Title: Alkbh6, Probable RNA/DNA demethylase ALKBH6, Mus musculus

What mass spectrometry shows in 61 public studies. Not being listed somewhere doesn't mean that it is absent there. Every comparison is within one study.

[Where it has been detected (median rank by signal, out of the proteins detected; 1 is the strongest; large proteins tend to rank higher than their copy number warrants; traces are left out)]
subcutaneous adipose tissue; no. 1300 of 8700 (1 study)
visceral adipose tissue; no. 1300 of 8700 (1 study)
cortex; no. 2200 of 6700 (1 study)
quadriceps muscle; no. 2300 of 4000 (1 study)
pancreatic epithelial cells; no. 2700 of 5400 (1 study)
hypothalamus; no. 3200 of 6600 (2 studies, 2200 to 4300)
liver; no. 3500 of 7200 (9 studies, middle half 3400 to 4900)
NIH-3T3 cells; no. 3400 of 6800 (1 study)
round spermatids; no. 3300 of 6100 (2 studies, 2900 to 3600)
pancreas; no. 3800 of 7900 (1 study)
primary neurons; no. 4200 of 9200 (1 study)
somites; no. 3900 of 7500 (1 study)
cortical neurons; no. 4300 of 8600 (1 study)
γδT17 cells; no. 3600 of 6100 (1 study)
anterior presomitic mesoderm; no. 4000 of 7500 (1 study)
cerebellum; no. 3900 of 6900 (3 studies, 3700 to 4600)
pancreatic islets; no. 4400 of 8500 (2 studies, 4200 to 4500)
lung; no. 4300 of 8400 (3 studies, 3600 to 5300)
kidney; no. 3900 of 6700 (2 studies, 3400 to 4500)
brain; no. 4000 of 6700 (5 studies, 3800 to 4700)
ovary; no. 4400 of 7900 (1 study)
posterior presomitic mesoderm; no. 4300 of 7400 (1 study)
nucleus accumbens; no. 3700 of 5400 (1 study)
CD4+ T cells; no. 4500 of 7500 (2 studies, 4300 to 4700)
small intestine; no. 4400 of 6900 (1 study)
RAW264.7 cells; no. 4200 of 6200 (1 study)
bone marrow-derived macrophages; no. 4600 of 7200 (2 studies, 3800 to 5400)
hippocampus; no. 4600 of 7000 (4 studies, 2300 to 4700)
spermatogonia; no. 4700 of 7300 (1 study)
cerebral cortex; no. 4700 of 7200 (3 studies, 4600 to 4700)
CD8+ T cells; no. 4700 of 7300 (2 studies, 4100 to 5300)
spermatocytes; no. 4600 of 7000 (1 study)
intestine; no. 5100 of 7800 (2 studies, 5000 to 5200)
retina; no. 5000 of 7300 (1 study)
colon; no. 5700 of 9400 (2 studies, 5400 to 6100)
testis; no. 5800 of 8600 (3 studies, 3000 to 6400)

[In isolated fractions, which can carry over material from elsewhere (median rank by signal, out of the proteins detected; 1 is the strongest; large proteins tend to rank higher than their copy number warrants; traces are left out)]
bone marrow, cytoplasm; no. 1700 of 8000 (1 study)

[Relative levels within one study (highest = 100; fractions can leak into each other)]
fractions of neural stem cells: cytosol 100, whole 90, nucleus 27

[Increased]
LPS + IL-4 stimulation vs naive, in primary B cells from mouse lymph nodes, activated in culture: quantified only in LPS + IL-4 (n=3)
activated vs naive, in primary B cells from mouse lymph nodes: 9.5-fold (n=3)
LPS and IL-4 (24 h) vs naive, in CD19+ B cells sorted from lymph nodes of adult C57BL/6 mice: 3.3-fold (n=3)
anti-CD40 (40 h) vs naive, in B cells purified from lymph nodes of adult C57BL/6 mice: quantified only in CD40 (n=3)
anti-CD40 + IL-4 (40 h) vs naive, in B cells purified from lymph nodes of adult C57BL/6 mice: quantified only in CD40 + IL-4 (n=3)
anti-IgM (40 h) vs naive, in B cells purified from lymph nodes of adult C57BL/6 mice: quantified only in IgM (n=3)
anti-IgM + anti-CD40 (40 h) vs naive, in B cells purified from lymph nodes of adult C57BL/6 mice: quantified only in IgM + CD40 (n=3); this study has 2 more such comparisons
CD3/CD28 stimulation for 48 h vs not stimulated, Foxk1 knockout, in CD8+ T cells from wild-type mice: 1.5-fold (n=4)
ischemia-reperfusion injury vs sham, both on control diet, in kidney of male mice: 1.5-fold (n=3)
ischemia-reperfusion injury vs sham, both on methionine-deprived diet, in kidney of male mice: 2-fold (n=3)
liver-specific Lonp1 knockout vs wild type, in liver of mice: 1.7-fold (n=3)

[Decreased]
CD3/CD28 activation for 48 h vs non-stimulated, empty vector, in primary CD4+ T cells from mice transduced with an empty vector: 1.5-fold (n=4)
48 h of epiblast-like cell induction vs untreated, in mouse embryonic stem cells (E14TG2a) differentiated towards epiblast-like cells: 2.1-fold (n=4)
anti-THSD7A IgG vs control IgG, in wild-type mice, in isolated glomeruli of mice: 1.8-fold (n=7)
hepatocyte Tsc1 knockout with RagA GTP vs wild type, in livers of adult female mice after 24 h fasting: 2-fold (n=4)
postnatal day 5 vs day 2, in oocytes isolated from mouse ovaries: 2.7-fold (n=6)

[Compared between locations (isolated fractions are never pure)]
nucleus vs whole cell input, in mouse neural stem cells: 3.3-fold lower (n=4)
nucleus vs cytosol, in mouse neural stem cells: 3.8-fold lower (n=4)